**ITGA1 (Integrin subunit alpha 1) in Sus scrofa [A0A5G2R836]**

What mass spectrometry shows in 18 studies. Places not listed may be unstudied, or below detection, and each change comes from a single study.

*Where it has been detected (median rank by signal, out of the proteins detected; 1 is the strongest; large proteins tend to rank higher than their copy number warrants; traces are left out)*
lung: #290 of 2800 (2 studies, 210 to 370)
artery: #300 of 2100 (1 study)
lung upper lobe: #470 of 2900 (1 study)
lung lower lobe: #500 of 3200 (1 study)
glomerulus: #340 of 1400 (1 study)
lung: #750 of 4200 (2 studies, 740 to 750)
anterior pituitary cells: #1100 of 6400 (1 study)
kidney: #860 of 3300 (1 study)
endometrium: #1300 of 5100 (1 study)
right atrium: #1700 of 5200 (1 study)
right ventricle: #1700 of 5000 (1 study)
left atrium: #1800 of 5200 (1 study)
left ventricle: #1800 of 5000 (1 study)
proximal colon: #2000 of 3500 (1 study)
heart left ventricle: #2000 of 3500 (1 study)
liver: #2600 of 5600 (1 study)
pancreas: #3000 of 6500 (2 studies, 2800 to 3100)
longissimus dorsi muscle: #3400 of 5100 (1 study)

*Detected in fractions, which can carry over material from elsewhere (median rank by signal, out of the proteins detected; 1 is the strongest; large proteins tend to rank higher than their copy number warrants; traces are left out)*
gastric parietal cells, tubulovesicles: #300 of 2400 (1 study)
gastric parietal cells, stimulation-associated vesicles: #370 of 2400 (1 study)

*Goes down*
6 months vs 0 months old, large-body Lijiang pigs — longissimus dorsi muscle of large-body Lijiang pigs — 3× (n=3)
6 months vs 0 months old, small-body Lijiang pigs — longissimus dorsi muscle of small-body Lijiang pigs — 2.1× (n=3)